**Zfp930, Zinc finger protein 930 in Mus musculus**

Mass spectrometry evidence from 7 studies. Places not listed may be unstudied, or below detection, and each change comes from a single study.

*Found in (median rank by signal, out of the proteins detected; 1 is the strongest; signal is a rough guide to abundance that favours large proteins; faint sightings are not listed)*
blood progenitor cells [no. 4300 of 8300 (1 study)]
embryonic fibroblasts [no. 4200 of 6900 (1 study)]
embryonic stem cells [no. 4900 of 7200 (1 study)]

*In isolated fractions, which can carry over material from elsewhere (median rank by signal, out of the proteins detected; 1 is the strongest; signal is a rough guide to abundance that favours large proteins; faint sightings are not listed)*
embryonic stem cells, chromatin [no. 2100 of 7900 (1 study)]

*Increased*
CD8+ T cells from wild-type mice | CD3/CD28 stimulation for 48 h vs not stimulated, Foxk1 knockout | 2.1x (n=4)
mouse embryonic stem cells (E14TG2a) differentiated towards epiblast-like cells | 72 h of epiblast-like cell induction vs untreated | quantified only in 72 h (n=4)

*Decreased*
mouse EPP2 pancreatic cancer cells with doxycycline-induced Cas9 | Elp3 knockout vs control, both DMSO | 1.6x (n=5)
mouse EPP2 pancreatic cancer cells with doxycycline-induced Cas9 | Ctu1 knockout vs control, both with 50 nM rapamycin | 1.8x (n=5)